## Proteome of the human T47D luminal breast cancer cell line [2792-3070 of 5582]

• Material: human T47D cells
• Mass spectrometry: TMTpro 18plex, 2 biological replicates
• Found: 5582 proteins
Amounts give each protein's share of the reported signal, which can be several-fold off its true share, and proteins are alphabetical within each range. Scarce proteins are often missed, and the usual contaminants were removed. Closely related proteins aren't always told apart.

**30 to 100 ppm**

• ACOT13
• ACY1
• ADPRS
• ADRM1
• AFTPH
• AKAP8
• ALAD
• AMPD2
• AP1G2
• AP5Z1
• ARHGAP29
• ARHGAP4
• ARHGDIB
• ARMC9
• ARPC1B
• ARPC3
• ATG4B
• ATP5IF1
• ATP6V1B2
• ATPAF1
• BCS1L
• BECN1
• BOD1L1
• BRD2
• BRD3
• BUB3
• C11orf54
• C11orf98
• CAB39L
• CAPN7
• CASKIN2
• CASP7
• CBR4
• CBX4
• CC2D1B
• CDK13
• CDYL
• CEP43
• CHD1
• CNOT8
• COBL
• COMMD4
• COX7A2L
• COX7C
• CROT
• CSRP1
• CTBP1
• CTBP2
• DAGLB
• DCAF13
• DCP1A
• DCTD
• DDX19A
• DHRS13
• DHX33
• DNAJA4
• DNAJC1
• DNASE2
• DSG2
• DUS2
• ECI1
• EDC3
• EIF1AD
• EIF4E
• EIF4E2
• EIF4G3
• EIF4H
• EIF6
• ELMOD2
• ELOA
• EML4
• ENSA
• ENY2
• ERCC5
• ERGIC2
• ESRP1
• ETFDH
• EXOC6
• EXOSC9
• FAM114A1
• FAM162A
• FAM20B
• FBXO38
• FUCA1
• GALM
• GAR1
• GATB
• GHDC
• GIT1
• GPATCH4
• GRAMD4
• GSK3B
• GSTCD
• H3C1
• HACL1
• HDGFL2
• HEATR5A
• HECTD3
• HELZ
• HEXIM1
• HMGN2
• HNRNPLL
• HOOK3
• HPS3
• HPS6
• IFT25
• IGF2BP2
• IKBKG
• INTS14
• IRGQ
• KIF20B
• KIF21A
• KIF2C
• KIF3A
• KLC1
• KLHL22
• KMO
• KPNA6
• LAMC1
• LAMP2
• LETMD1
• LIMK2
• LRRC41
• LRSAM1
• MAP2K2
• MAP2K4
• MAP3K4
• MAPK14
• MAU2
• MBD3
• MCU
• MED16
• MED23
• MED28
• METTL2B
• MFSD5
• MICOS13
• MLH1
• MOV10
• MPC2
• MRPL17
• MRPS9
• MTARC2
• MTERF4
• MYCBP
• N4BP1
• NACC1
• NAXD
• NDC80
• NDST1
• NDUFAF1
• NFIA
• NFRKB
• NME3
• NOM1
• NRDE2
• NSD2
• NUBPL
• NUP62
• NUP85
• NUSAP1
• OGFOD1
• OS9
• OSGEPL1
• PAF1
• PAK1
• PARD3
• PARP4
• PBXIP1
• PCCA
• PCYT2
• PDCL3
• PDPR
• PEF1
• PFKFB2
• PFKFB3
• POLR2E
• PPIP5K1
• PPP1CC
• PPP2R5A
• PPWD1
• PREB
• PROM2
• PRRC1
• PRUNE1
• PSMG3
• PTMA
• PTPN2
• RAB1A
• RAB1B
• RAB5B
• RAI14
• RANBP9
• RBM22
• RCC1L
• REPIN1
• RIOX2
• RMC1
• RNASET2
• RNF170
• RNGTT
• RPIA
• RPRD1A
• RPS27A
• RPUSD4
• RRP1
• RUFY1
• RUNDC1
• SCAF11
• SCCPDH
• SCO1
• SDF4
• SFSWAP
• SGSM3
• SGTA
• SIRT2
• SLC12A4
• SLC12A9
• SLC16A3
• SMG8
• SNTB2
• SNX14
• SNX8
• SOD2
• SPECC1L
• SPG11
• SRA1
• SRFBP1
• SSR1
• STEEP1
• STIM1
• STX16
• STX7
• SULT2B1
• SURF1
• SYNGR2
• SYVN1
• TACC3
• TACO1
• TAF10
• TAF15
• TAF7
• TARBP1
• TASOR
• TBC1D10B
• TBC1D2B
• TCEAL5
• TEX30
• THBS1
• TMEM109
• TMEM165
• TMF1
• TNFAIP2
• TP53RK
• TPD52L1
• TPM1
• TPRG1L
• TRAPPC8
• TTI1
• TUBG1
• UBP1
• UCHL3
• UQCC1
• URGCP
• USP13
• USP48
• USP53
• VPS26A
• VTCN1
• WDR12
• WDR26
• WDR74
• WDR82
• WIZ
• XPO6
• YWHAH
• ZC3H18
• ZNF800
• ZNHIT6